# VIT_09s0002g02400, PRA1 family protein, Vitis vinifera

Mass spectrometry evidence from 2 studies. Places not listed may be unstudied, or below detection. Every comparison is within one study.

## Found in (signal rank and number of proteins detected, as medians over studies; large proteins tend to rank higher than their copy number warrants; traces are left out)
• berry mesocarp; #490 of 1400 (1 study)
• leaf petiole; #1000 of 3900 (1 study)
• leaf petiole (Vitis vinifera with Grapevine red blotch virus); #1200 of 4000 (1 study)
• leaf; #1200 of 2300 (1 study)
• young leaf; #1200 of 2400 (1 study)
• young leaf (Vitis vinifera with Grapevine red blotch virus); #1300 of 2400 (1 study)
• leaf (Vitis vinifera with Grapevine red blotch virus); #1300 of 2400 (1 study)

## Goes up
• veraison vs pre-veraison [berry mesocarp of Niagara Rosada grapevine]: 1.8-fold (n=3)
• post-veraison vs pre-veraison [berry mesocarp of Niagara Rosada grapevine]: 3.4-fold (n=3)
• post-veraison vs veraison [berry mesocarp of Niagara Rosada grapevine]: 1.7-fold (n=3)